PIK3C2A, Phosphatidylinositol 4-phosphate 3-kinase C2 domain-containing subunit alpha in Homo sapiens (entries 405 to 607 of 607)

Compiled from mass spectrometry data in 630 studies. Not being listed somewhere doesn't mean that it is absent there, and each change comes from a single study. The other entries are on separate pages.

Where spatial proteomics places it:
- cytosol, including cytoskeleton | HCC827 cells, NCI-H322 cells
- actin cytoskeleton, cytosol | HEK293 cells
- plasma membrane | liver
- actin cytoskeleton | HEK293 cells

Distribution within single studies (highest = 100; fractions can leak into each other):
- HCC1187 cells 100, HCC1569 cells 78, SK-BR-3 cells 70, LCC2 cells 59, down to HCC70 cells 44
- BT-20 cells 100, HCC38 cells 92, HCC1419 cells 87, CAL-51 cells 82, down to HCC1143 cells 53
- liver sinusoidal endothelial cells 100, hepatic stellate cells 53, hepatocytes 28, Kupffer cells 16
- induced pluripotent stem cells 100, embryoid bodies 78, foreskin fibroblasts 52
- G-361 cells 100, SH-4 cells 83, SK-MEL-1 cells 82, SK-MEL-3 cells 62, down to RPMI-7951 cells 50
- 697 cells 100, SEM cells 87, TANOUE cells 82, LC4-1 cells 80, down to COG-LL-394h cells 30
- SU.86.86 cells 100, KYSE-270 cells 73, COR-L24 cells 66, TT cells 48
- HEK293T cells 100, SK-N-AS cells 89, CAL-33 cells 87, Jurkat cells 30
- HuH-6 cells 100, PLC/PRF/5 cells 61, PH5CH hepatocytes 50, HuH-1 cells 50, down to SNU-387 cells 29
- A431 cells 100, NCI-H1975 cells 84, BLM cells 82, MCF7 cells 59, down to K562 cells 21
- Panc 10.05 cells 100, MIA PaCa-2 cells 80, PANC-1 cells 69, AsPC-1 cells 62, down to HPAC cells 31
- RKO cells 100, U2OS cells 95, A549 cells 86, GAMG cells 72, down to Jurkat cells 22
- Huh-6 cells 100, PLC/PRF/5 cells 61, PH5CH cells 50, HuH-1 cells 50, down to SNU-387 cells 29

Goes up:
- human 1BR3-hTERT immortalized fibroblasts; 6 Gy irradiation (48 h) vs untreated, in PBRM1 knockout cells: 1.3-fold (n=2)
- human C3A hepatocellular carcinoma cells; 3D culture vs 2D culture: 1.5-fold (n=3)
- urea-soluble insoluble fraction of human HEK293 cells transfected with huntingtin exon 1 constructs; Httex1 72Q-GFP vs GFP alone: 3.2-fold (n=3)
- hepatic progenitor cells (day 9 of differentiation) derived from human embryonic stem cells; HNF4A DNA-binding domain deletion vs wild type, at day 9: 1.6-fold (n=4)
- human HFF-1 foreskin fibroblasts; HCMV infection (72 h) vs mock, in wild-type cells: 2.1-fold (n=4)
- human HFF-1 foreskin fibroblasts; HCMV infection (72 h) vs mock, in ZAP knockout cells: 1.9-fold (n=4)
- human hTERT RPE-1 retinal pigment epithelial cells; ionizing radiation-induced senescence vs proliferating cells: 1.5-fold (n=4)
- small extracellular vesicles from the supernatant of human iPSC-derived astrocytes; JC polyomavirus infection (day 14) vs mock infection: 2.7-fold (n=4)
- small extracellular vesicles from the supernatant of human iPSC-derived astrocytes; JC polyomavirus infection (day 28) vs mock infection: 3.4-fold (n=4)
- liver tissue from patients with hepatocellular carcinoma; hepatocellular carcinoma tumor vs adjacent non-tumor tissue: 2.2-fold (n=124)
- human MDA-MB-231 breast cancer cells; palbociclib (7 days) vs DMSO, in serum-containing medium: 1.5-fold (n=2)
- human MDA-MB-231 breast cancer cells; palbociclib (7 days) vs DMSO, serum-free medium for the last 24 h: 1.3-fold (n=3)
- human MDA-MB-435 cells; CPYPP (10 µM, 24 h) vs untreated: 1.7-fold (n=2)
- human PC3 prostate cancer cells vs human RWPE-1 benign prostate epithelial cells; PC3 prostate cancer cells vs benign RWPE-1 cells, both in MEM: 1.9-fold (n=3)
- human ReNcell neural stem cells differentiated into neurons; day 8 vs day 0 of neuronal induction, 2D culture: 1.6-fold (n=2)
- human ReNcell neural stem cells differentiated into neurons; day 18 vs day 0 of neuronal induction, 2D culture: 1.5-fold (n=2)
- human ReNcell neural stem cells differentiated into neurons; day 8 vs day 0 of neuronal induction, 3D culture: 1.4-fold (n=2)
- human ReNcell neural stem cells differentiated into neurons; day 18 vs day 0 of neuronal induction, 3D culture: 1.6-fold (n=2)
- human SH-SY5Y neuroblastoma cells; retinoic acid in 10% FBS for 6 days vs undifferentiated: 1.6-fold (n=3)
- human SH-SY5Y neuroblastoma cells; retinoic acid in 3% FBS for 6 days vs undifferentiated: 1.7-fold (n=3)
- formalin-fixed paraffin-embedded testis biopsies from men with azoospermia; Sertoli cell only syndrome vs obstructive azoospermia with normal spermatogenesis: 1.9-fold (n=9)
- human U-2 OS osteosarcoma cells; 32 °C vs 37 °C in non-silencing control cells: 1.6-fold (n=4)

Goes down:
- human A549 lung adenocarcinoma cells pre-treated with interferon alpha; RTCB knockout vs non-targeting control, both pre-treated with interferon alpha: quantified only in NTC control (n=4)
- human A549-ACE2 cells; tubercidin vs DMSO, SARS-CoV-2 infected: 1.6-fold (n=4)
- human cerebral organoids derived from stem cells; day 25 vs day 0 of differentiation: 1.9-fold (n=4)
- human cerebral organoids derived from stem cells; day 43 vs day 0 of differentiation: 2.5-fold (n=4)
- human cerebral organoids derived from stem cells; day 70 vs day 0 of differentiation: 2.6-fold (n=4)
- human cerebral organoids derived from stem cells; day 120 vs day 0 of differentiation: 2.7-fold (n=4)
- 10-week cortical organoids differentiated from human induced pluripotent stem cells vs human induced pluripotent stem cells (UCLiOO017-A-1 line); cortical organoids (IDMA medium) vs undifferentiated iPSCs: 20-fold (n=3)
- embryoid bodies differentiated from human hi12 iPSCs vs human hi12 induced pluripotent stem cells; embryoid bodies vs iPSCs: 1.3-fold (n=3)
- human H460 lung cancer cells; TM9SF2 knockdown vs non-targeting shRNA control: 1.5-fold (n=3)
- human HCT-116 colon cancer cells; CB039 (24 h) vs DMSO: 1.9-fold (n=4)
- human HCT116 cells; indisulam (24 h) vs DMSO: 2.8-fold (n=6)
- human HCT116 colorectal cancer cells; CSC-enriched spheroids in serum-free 3D culture vs adherent parental cells in serum-containing medium: quantified only in parental adherent (n=3)
- crude chromatin fraction of human HEK293 cells; heat shock followed by recovery vs control: 1.6-fold (n=3)
- human HEK293 cells grown on galactose medium; HA-tagged Orf9b expression vs mock, in TOM70 knockdown cells: quantified only in KD mock (n=4)
- human HEK-293 cells with a doxycycline-inducible GFP-TDP-43 wild type transgene; doxycycline induction of GFP-TDP-43 wild type vs uninduced: 2-fold (n=4)
- extracellular vesicles from human HEK-293T cells; TSPAN2 overexpression vs CD63 overexpression: 1.6-fold (n=3)
- human HEK293T cells; DMAC1 knockout vs wild type: 1.5-fold (n=3)
- human HEK293T cells; NDUFS6 knockout vs wild type: 1.7-fold (n=3)
- human HEK293T cells; cysteine-free medium vs complete medium (24 h): 1.7-fold (n=4)
- human Huh7 hepatoma cells; MERS-CoV infection (24 h) vs mock: 1.3-fold (n=3)
- human Huh7.5 hepatoma cells transduced with lentivirus; Zika virus infection vs mock, in empty-vector control cells: 2-fold (n=4)
- proliferative early-passage human IMR90 lung fibroblasts; DMAG-17 (3 days) vs untreated: 3.4-fold (n=3)
- human hiPSC-derived Ngn2-induced neurons vs human hiPSCs; Ngn2-induced neurons (18 days) vs hiPSCs: 3.2-fold (n=2)
- H9 human embryonic stem cells differentiating into induced neurons by NGN2 induction; day 2 vs day 0 of neuronal differentiation: 1.5-fold (n=2)
- H9 human embryonic stem cells differentiating into induced neurons by NGN2 induction; day 4 vs day 0 of neuronal differentiation: 2.1-fold (n=2)
- H9 human embryonic stem cells differentiating into induced neurons by NGN2 induction; day 6 vs day 0 of neuronal differentiation: 2.1-fold (n=2)
- H9 human embryonic stem cells differentiating into induced neurons by NGN2 induction; day 8 vs day 0 of neuronal differentiation: 2.2-fold (n=2); this study has 2 more such comparisons
- human iPSC-derived NGN2-induced glial-free excitatory neurons (igNeurons) differentiated from iPSCs; 9 days of differentiation vs undifferentiated iPSCs: 12-fold (n=3)
- human iPSC-derived cells carrying doxycycline-inducible NGN2, cultured feeder-free; day 7 of neuronal induction vs undifferentiated iPSCs: 3.5-fold (n=3)
- human iPSC-derived cells carrying doxycycline-inducible NGN2, cultured feeder-free; day 14 of neuronal induction vs undifferentiated iPSCs: 2.9-fold (n=3)
- human iPSC-derived cardiomyocytes; day 60 vs day 5 of maturation, cTnC D65A mutant: 9.1-fold (n=3)
- human induced pluripotent stem cells differentiated into keratinocytes in culture; day 17 of differentiation vs day 0: 1.7-fold (n=5)
- human KOLF2.1J iPSCs differentiated into neurons in culture; day 3 of neuronal differentiation vs undifferentiated iPSCs: 1.5-fold (n=5)
- human KOLF2.1J iPSCs differentiated into neurons in culture; day 7 of neuronal differentiation vs undifferentiated iPSCs: 2.3-fold (n=5)
- human KOLF2.1J iPSCs differentiated into neurons in culture; day 10 of neuronal differentiation vs undifferentiated iPSCs: 3.6-fold (n=5)
- human KOLF2.1J iPSCs differentiated into neurons in culture; day 14 of neuronal differentiation vs undifferentiated iPSCs: 3.7-fold (n=5)
- human KOLF2.1J iPSCs differentiated into neurons in culture; day 21 of neuronal differentiation vs undifferentiated iPSCs: 4-fold (n=5)
- human NGN3-inducible iPSC-derived neurons (NGN3m line) differentiated in culture; day 5 vs day 0 of doxycycline-induced NGN3 differentiation: 2.3-fold (n=3)
- human NGN3-inducible iPSC-derived neurons (NGN3m line) differentiated in culture; day 5 vs day 3 of doxycycline-induced NGN3 differentiation: 2-fold (n=3)
- human K029A melanoma cells; chronic BRAF-inhibitor resistant vs parental, both DMSO-treated: 2.4-fold (n=3)
- immortalized human KM155C25 skeletal muscle satellite cells; differentiation day 4 (96 h) vs proliferating myoblasts (day -1): 1.4-fold (n=3)
- fresh-frozen tumour tissue from patients with liver or bile duct cancers; hepatocellular carcinoma vs intrahepatic cholangiocarcinoma on normal liver: 3.6-fold (n=6)
- primary human myotubes differentiated in culture from skeletal muscle myoblasts in serum-free medium; day 10 vs day 1 of differentiation, with IGF1: 1.8-fold (n=4)
- human RD embryonal rhabdomyosarcoma cells; STAU1 knockdown vs control: 2.5-fold (n=3)
- human SH-SY5Y neuroblastoma cells; differentiated vs undifferentiated, wild type: 1.5-fold (n=3)
- human U-2 OS osteosarcoma cells; CPSF6 knockdown vs non-silencing control, both at 32 °C: 2.1-fold (n=4)
- chromatin fraction of human U2OS cells; H2O2 (60 min) vs untreated: 1.5-fold (n=4)
- human WaGa Merkel cell carcinoma cells; TA shRNA knockdown vs no knockdown, both with doxycycline for 9 days: 1.6-fold (n=3)

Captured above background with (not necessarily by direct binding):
- anti-FLAG pull-downs from human 293FT cells; FLAG-SPSB1 pull-down vs empty vector pull-down: 2.3-fold (n=4)
- miniTURBO proximity-labeling pull-downs from human cells stably expressing HA-miniTURBO constructs; C-terminally tagged ULK1 proximity labeling vs HA-miniTURBO-GFP: 2.2-fold (n=3)
- streptavidin pull-downs of biotinylated proteins from human cells with doxycycline-inducible TurboID fusions; RAF1 K375M-TurboID vs GFP-TurboID, both in full medium: 2.1-fold (n=3)
- streptavidin pull-downs of biotinylated proteins from human cells with doxycycline-inducible TurboID fusions; RAF1 K375M-TurboID vs GFP-TurboID, both amino acid starved for 30 min: 2.1-fold (n=3)
- streptavidin pull-downs of biotinylated proteins from human cells with doxycycline-inducible TurboID fusions; RAF1 catalytic domain-TurboID vs GFP-TurboID, both amino acid starved for 30 min: 2.3-fold (n=3)
- streptavidin pull-downs of mitochondrial fractions from human cultured cells expressing TurboID (BF) fusions; ATP5A pull-down vs mitochondrial-targeted control, empty vector, DMSO: 2.3-fold (n=3)
- streptavidin pull-downs of BioID-labelled proteins from human Flp-In T-REx 293 cells; PIH1D1 BioID vs EGFP BioID, with FBS: 2.2-fold (n=3)
- streptavidin pull-downs of biotinylated proteins from human HCT116 cells expressing endogenous miniTurbo fusions; TOM20-miniTurbo BioID vs CPT1A-miniTurbo BioID control: 5.3-fold (n=2)
- anti-HA pull-downs from human HEK293 cells; wild-type HA-N-MYC pull-down vs control pull-down: 3.4-fold (n=2)
- anti-HA pull-downs from human HEK293 cells; P44L HA-N-MYC pull-down vs control pull-down: 7.7-fold (n=2)
- anti-FLAG pull-downs from human HEK293 cells stably expressing FLAG-HA-EPOP vs anti-FLAG pull-downs from human HEK293 cells stably expressing FLAG-HA-GFP; EPOP C-terminal mutant pull-down vs GFP alone: quantified only in EPOP Cterm mutant (n=4)
- streptavidin pull-downs of biotinylated proteins from human Flp-In T-REx HEK293 cells; TurboID-SCAPER pull-down vs untagged cells, both with combretastatin A4: 2.4-fold (n=2)
- streptavidin pull-downs of biotinylated proteins from human HEK293 cells expressing split-TurboID constructs; RAB5C-SAMM50 split-TurboID vs SAMM50 C-terminal half alone, steady state: quantified only in RAB5C-SAMM50 split (n=3)
- streptavidin pull-downs of biotinylated proteins from human HEK293 cells expressing split-TurboID constructs; RAB5C-SAMM50 split-TurboID vs SAMM50 C-terminal half alone, both with Twinkle K319E expression: quantified only in RAB5C-SAMM50 split (n=4)
- anti-GFP pull-downs from human HEK293 cells; GFP-NRBP1 pull-down vs wild-type cells (no GFP), both treated with 0.5 M sorbitol for 30 min: 2-fold (n=5, technical repeats)
- streptavidin pull-downs of biotinylated proteins from human HEK293 DPP9 knockout Flp-In T-REx cells; HA-miniTurboID-DPP9 S730A pull-down vs cells without bait, both with thapsigargin: 17-fold (n=2)
- pull-downs from the cytoplasmic fraction of DSP-crosslinked human HEK293-F cells; anti-CCT3 IP vs mock IgG IP, cytoplasmic fraction: quantified only in cytoplasm CCT3 (n=4)
- pull-downs from the nuclear fraction of DSP-crosslinked human HEK293-F cells; anti-CCT3 IP vs mock IgG IP, nuclear fraction: quantified only in nucleus CCT3 (n=4)
- human 293T cells expressing APEX2 alone or APEX2-tagged ER exit site components; APEX2-SEC13 vs APEX2 alone, in TECPR2 mutant cells: quantified only in MUT SEC13 (n=4)
- streptavidin pull-downs of biotinylated proteins from human HEK-293T cells transduced with lentiviral constructs; TurboID::SQSTM1 pull-down vs TurboID alone: 14-fold (n=4)
- anti-AAK1 immunoprecipitates from human hTERT RPE1 cells; anti-AAK1 IP from wild-type vs AAK1 knockout cells: 8.1-fold (n=4)
- immunoprecipitates from human induced pluripotent stem cells; anti-G9a pull-down vs control IgG pull-down: quantified only in G9a IP (n=3, technical repeats)
- streptavidin pull-downs of biotinylated proteins from human MRC-5/hTERT lung fibroblasts expressing TurboID fusions; IFNAR1-TurboID vs Lyn11-GFP-TurboID, no IFN-α2: 100-fold (n=2)
- streptavidin pull-downs of biotinylated proteins from human MRC-5/hTERT lung fibroblasts expressing TurboID fusions; IFNAR1-TurboID vs Lyn11-GFP-TurboID, both with IFN-α2 for 60 min: 21-fold (n=3)
- streptavidin pull-downs of biotinylated proteins from human MRC-5/hTERT lung fibroblasts expressing TurboID fusions; IFNAR2-TurboID vs Lyn11-GFP-TurboID, no IFN-α2: 14-fold (n=3)
- streptavidin pull-downs of biotinylated proteins from human MRC-5/hTERT lung fibroblasts expressing TurboID fusions; IFNAR2-TurboID vs Lyn11-GFP-TurboID, both with IFN-α2 for 60 min: 8-fold (n=3)
- streptavidin pull-downs of biotinylated proteins from human MRC-5/hTERT lung fibroblasts expressing TurboID fusions; TYK2-TurboID vs TurboID-GFP-NES, no IFN-α2: 2.1-fold (n=3)
- anti-MFN2 immunoprecipitations from human MShef11 embryonic stem cells vs anti-IgG control immunoprecipitations from human MShef11 embryonic stem cells; MFN2 pull-down vs IgG control pull-down, in wild-type cells: 2.9-fold (n=3)
- anti-FLAG pull-downs from human RCC4 cells; Flag-VHL pull-down vs control pull-down: 2.2-fold (n=3)
- streptavidin pull-downs of biotinylated proteins from human U87-MG cells expressing doxycycline-induced MX2 constructs with TurboID; MX2-TurboID fusion vs TurboID released from MX2 (T2A control), no interferon: 3.8-fold (n=4)
- streptavidin pull-downs of biotinylated proteins from human U87-MG cells expressing doxycycline-induced MX2 constructs with TurboID; MX2-TurboID fusion vs TurboID released from MX2 (T2A control), both infected with HSV-1: 3.4-fold (n=4)

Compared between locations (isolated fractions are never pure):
- Homo sapiens A549 cells; late vs early endosomes, infected without amphotericin B: 2.5-fold lower (n=3)
- cortical brain tissue of healthy adult humans; isolated cerebral vessels vs bulk cortical tissue: 2.3-fold higher (n=4)
- Homo sapiens; fibroblasts vs iPSCs: 1.9-fold lower (n=3)
- Homo sapiens; foreskin fibroblasts vs H9 embryonic stem cells: 1.3-fold lower (n=3)
- Homo sapiens foreskin fibroblasts; nuclear vs cytoplasmic fraction, mock-infected: 2.9-fold higher (n=3)
- human HEK293T cells expressing cleavable epitope-tagged REEP5; microsomes vs cell lysate: 1.3-fold higher (n=3)
- human HEK293T cells expressing cleavable epitope-tagged SEC61b; microsomes vs cell lysate: 1.4-fold higher (n=3)
- Homo sapiens; HLE cells vs PH5CH hepatocytes: 1.6-fold lower (n=3)
- Homo sapiens; hiPS cells vs HEK293 cells, both carrying inducible KRAB-dCas9: 2.2-fold higher (n=3)
- Homo sapiens; liver sinusoidal endothelial cells vs hepatocytes: 3.1-fold higher (n=3)
- Homo sapiens; RKO cells vs iPSCs: 1.7-fold lower (n=3)
- Homo sapiens; skull vs pelvis: 2-fold higher (n=15)

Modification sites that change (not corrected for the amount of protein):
- K539 acetylation (O00443): human HAP1 cells; MS-275 (3 µM, 24 h) vs untreated: 3.1-fold higher (n=3)
- S108 phosphorylation (O00443): human HaCaT cells; 10% serum (10 min) vs untreated: 9.2-fold higher (n=4)
- S108 phosphorylation (O00443): human pancreatic ductal adenocarcinoma cells; copanlisib (24 h) vs vehicle control (24 h): 1.6-fold lower (n=3)
- S108 phosphorylation (O00443): human pancreatic ductal adenocarcinoma cells; copanlisib plus subasumstat (24 h) vs vehicle control (24 h): 2.1-fold lower (n=3)
- S108 phosphorylation (O00443): human RPE1 epithelial cells; DYRK1B-SFB overexpression (doxycycline, 36 h) vs DYRK1B control line: 2-fold lower (n=2)
- S108 phosphorylation (O00443): human RPE-1 retinal pigment epithelial cells; DYRK1A(WT)-SFB overexpression vs parental: 1.8-fold lower (n=4)
- S108 phosphorylation (O00443): human RPE-1 retinal pigment epithelial cells; kinase-dead DYRK1A(K188R)-SFB vs wild-type DYRK1A-SFB overexpression: 1.5-fold higher (n=4)
- S108 phosphorylation (O00443): human pluripotent stem cells differentiating into cerebral organoids; 4 days vs 0 min of differentiation: 1.5-fold lower (n=4)
- S108 phosphorylation (O00443): human pluripotent stem cells differentiating into cerebral organoids; 8 days vs 0 min of differentiation: 2-fold lower (n=4)
- S108 phosphorylation (O00443): human SW-480 colorectal adenocarcinoma cells; LB-100 (4 µM, 12 h) vs untreated: 1.7-fold higher (n=4)
- S1281 phosphorylation (O00443): human BL-2 Burkitt lymphoma cells; 30 min anti-IgM stimulation vs unstimulated, both with DMSO solvent: 2-fold higher (n=2)
- S1281 phosphorylation (O00443): human cardiac myocytes (HCM) in culture; 10% serum (10 min) vs untreated: 2.5-fold lower (n=4)
- S1546 phosphorylation (O00443): human cardiac myocytes (HCM) in culture; 10% serum (10 min) vs untreated: 1.9-fold higher (n=4)
- S1546 phosphorylation (O00443): human HaCaT cells; 10% serum (10 min) vs untreated: 22-fold higher (n=4)
- S1553 phosphorylation (O00443): human BT-474 cells; 10% serum (10 min) vs untreated: 1.8-fold higher (n=4)
- S1553 phosphorylation (O00443): human cardiac myocytes (HCM) in culture; 10% serum (10 min) vs untreated: 3.3-fold higher (n=4)
- S1553 phosphorylation (O00443): human DLD-1 cells; 10% serum (10 min) vs untreated: 1.8-fold higher (n=4)
- S1553 phosphorylation (O00443): human HCT116 cells; Salmonella infection (30 min) vs uninfected: 1.7-fold higher (n=3)
- S1553 phosphorylation (O00443): human retinal pigment epithelial cells; USP7 inhibitor (4 h) vs untreated: 1.8-fold higher (n=2)
- S1553 phosphorylation (O00443): human T24 bladder cancer cells; hypoxia and glucose deprivation vs normoxia and glucose-replete: 3.2-fold higher (n=3)
- S259 phosphorylation (O00443): human 5637 bladder cancer cells; hypoxia and glucose deprivation vs normoxia and glucose-replete: 2.7-fold lower (n=3)
- S259 phosphorylation (O00443): human BL-2 Burkitt lymphoma cells; 30 min anti-IgM stimulation vs unstimulated, both with DMSO solvent: 3.5-fold higher (n=2)
- S259 phosphorylation (O00443): human BT-474 cells; 10% serum (10 min) vs untreated: 1.6-fold higher (n=4)
- S259 phosphorylation (O00443): human cardiac myocytes (HCM) in culture; 10% serum (10 min) vs untreated: 1.9-fold higher (n=4)
- S259 phosphorylation (O00443): human DLD-1 cells; 10% serum (10 min) vs untreated: 1.9-fold higher (n=4)
- S259 phosphorylation (O00443): human HaCaT cells; 10% serum (10 min) vs untreated: 1.6-fold higher (n=4)
- S259 phosphorylation (O00443): human HMEC-1 microvascular endothelial cells; calcium ionophore-derived EVs (30 min) vs PBS: 1.6-fold higher (n=3)
- S259 phosphorylation (O00443): human MIA PaCa-2 pancreatic cancer cells; MRTX1257 (24 h) vs DMSO: 1.6-fold lower (n=4)
- S259 phosphorylation (O00443): human OVCAR5 ovarian cancer cells; cisplatin for 24 h vs untreated, V5-CT45 cells: 1.7-fold lower (n=4)
- S259 phosphorylation (O00443): human OVCAR-8 ovarian cancer cells; brigatinib (2.5 µM, 24 h) vs untreated: 1.6-fold lower (n=3)
- S259 phosphorylation (O00443): human retinal pigment epithelial cells; USP7 inhibitor (2 h) vs untreated: 1.6-fold higher (n=3)
- S259 phosphorylation (O00443): human retinal pigment epithelial cells; USP7 inhibitor (4 h) vs untreated: 1.4-fold higher (n=2)
- S259 phosphorylation (O00443): human retinal pigment epithelial cells; okadaic acid vs untreated: 1.4-fold higher (n=3)
- S259 phosphorylation (O00443): human RMS559 rhabdomyosarcoma cells (FGFR4 V550L); LY2874455 (100 nM) vs FGF1 (100 ng/ml): 2.3-fold lower (n=3)
- S259 phosphorylation (O00443): human RPE-1 retinal pigment epithelial cells; DYRK1A(WT)-SFB overexpression vs parental: 1.7-fold higher (n=4)
- S259 phosphorylation (O00443): human RPE-1 retinal pigment epithelial cells; kinase-dead DYRK1A(K188R)-SFB vs wild-type DYRK1A-SFB overexpression: 1.4-fold lower (n=4)
- S259 phosphorylation (O00443): human skin-derived mast cells cultured from skin; SCF (8 min) vs untreated: 3.6-fold higher (n=3)
- S327 phosphorylation (O00443): human BL-2 Burkitt lymphoma cells; 30 min anti-IgM stimulation vs unstimulated, both with DMSO solvent: 1.6-fold higher (n=2)
- S329 phosphorylation (O00443): human cardiac myocytes (HCM) in culture; 10% serum (10 min) vs untreated: 2.6-fold higher (n=4)
- S329 phosphorylation (O00443): human coronary artery endothelial cells in culture; VEGFA (15 min) vs untreated: quantified only in VEGFA 15 min (n=4)
- S329 phosphorylation (O00443): human D425 medulloblastoma cells; Prostetin (250 nM, 1 h) vs DMSO, both stimulated with bFGF: 1.3-fold lower (n=3)
- S329 phosphorylation (O00443): human DLD-1 cells; 10% serum (10 min) vs untreated: 6.4-fold higher (n=4)
- S329 phosphorylation (O00443): human HaCaT cells; 10% serum (10 min) vs untreated: 3.3-fold higher (n=4)
- S329 phosphorylation (O00443): human MIA PaCa-2 cells; 10% serum (10 min) vs untreated: 8.3-fold lower (n=4)
- S329 phosphorylation (O00443): human SU-DHL-4 cells; additional 10% serum (10 min) vs untreated: 7.4-fold lower (n=4)
- S338 phosphorylation (O00443): human BT-474 cells; 10% serum (10 min) vs untreated: 3.8-fold lower (n=4)
- S338 phosphorylation (O00443): human cardiac myocytes (HCM) in culture; 10% serum (10 min) vs untreated: 1.6-fold higher (n=4)
- S338 phosphorylation (O00443): human coronary artery endothelial cells in culture; VEGFA (5 min) vs untreated: 1.8-fold higher (n=4)
- S338 phosphorylation (O00443): human HaCaT cells; 10% serum (10 min) vs untreated: 2-fold higher (n=4)
- S338 phosphorylation (O00443): human HCT116 cells; Salmonella infection (30 min) vs uninfected: 1.6-fold higher (n=3)
- S338 phosphorylation (O00443): human OVCAR5 ovarian cancer cells; cisplatin for 24 h vs untreated, V5-CT45 cells: 1.6-fold lower (n=4)
- S338 phosphorylation (O00443): human retinal pigment epithelial cells; USP7 inhibitor (2 h) vs untreated: 1.5-fold lower (n=3)
- S338 phosphorylation (O00443): human retinal pigment epithelial cells; USP7 inhibitor (4 h) vs untreated: 2.1-fold lower (n=2)
- S338 phosphorylation (O00443): human retinal pigment epithelial cells; okadaic acid vs untreated: 1.5-fold higher (n=3)
- S338 phosphorylation (O00443): human pluripotent stem cells differentiating into cerebral organoids; 4 days vs 0 min of differentiation: 1.4-fold higher (n=4)
- S338 phosphorylation (O00443): human pluripotent stem cells differentiating into cerebral organoids; 8 days vs 0 min of differentiation: 1.5-fold higher (n=4)
- S354 phosphorylation (O00443): human BL-2 Burkitt lymphoma cells; 30 min anti-IgM stimulation vs unstimulated, both with DMSO solvent: 4.3-fold higher (n=2)
- S60 phosphorylation (O00443): human retinal pigment epithelial cells; USP7 inhibitor (2 h) vs untreated: 1.6-fold lower (n=3)
- S60 phosphorylation (O00443): human retinal pigment epithelial cells; USP7 inhibitor (4 h) vs untreated: 1.5-fold lower (n=2)
- S60 phosphorylation (O00443): human retinal pigment epithelial cells; okadaic acid vs untreated: 1.6-fold higher (n=3)
- S60 phosphorylation (O00443): human RPE1 epithelial cells; DYRK1B-SFB overexpression (doxycycline, 36 h) vs DYRK1B control line: 1.7-fold higher (n=2)
- S60 phosphorylation (O00443): human pluripotent stem cells differentiating into cerebral organoids; 8 days vs 0 min of differentiation: 1.5-fold lower (n=4)
- T332 phosphorylation (O00443): human BL-2 Burkitt lymphoma cells; 30 min anti-IgM stimulation vs unstimulated, both with DMSO solvent: 1.7-fold higher (n=2)
- Y1200 phosphotyrosine (O00443): human TMD8 lymphoma cells expressing BTK; BTK L528W vs wild-type BTK, both DMSO-treated: 2-fold lower (n=2)
- Y1200 phosphotyrosine (O00443): human TMD8 lymphoma cells expressing BTK; pirtobrutinib vs DMSO in wild-type BTK cells: 2.8-fold lower (n=2)
- Y1200 phosphotyrosine (O00443): human TMD8 lymphoma cells expressing BTK; pirtobrutinib vs DMSO in BTK L528W cells: 7.4-fold lower (n=3)
- Y132 phosphorylation (O00443): human BT-474 cells; 10% serum (10 min) vs untreated: 4-fold higher (n=4)
- Y132 phosphorylation (O00443): human DLD-1 cells; 10% serum (10 min) vs untreated: 4.6-fold higher (n=4)
- Y132 phosphorylation (O00443): human HepG2 cells; 10% serum (10 min) vs untreated: 9.1-fold higher (n=4)
- Y73 phosphotyrosine (O00443): washed blood platelets from healthy adult volunteers; CRP-XL (10 µg/ml, 5 min) vs resting: 2.7-fold higher (n=5)
- Y73 phosphotyrosine (O00443): human TMD8 lymphoma cells expressing BTK; BTK L528W vs wild-type BTK, both DMSO-treated: 1.6-fold higher (n=2)
- Y73 phosphotyrosine (O00443): human TMD8 lymphoma cells expressing BTK; pirtobrutinib vs DMSO in wild-type BTK cells: 1.8-fold higher (n=2)
- Y73 phosphotyrosine (O00443): human TMD8 lymphoma cells expressing BTK; pirtobrutinib vs DMSO in BTK L528W cells: 1.6-fold higher (n=3)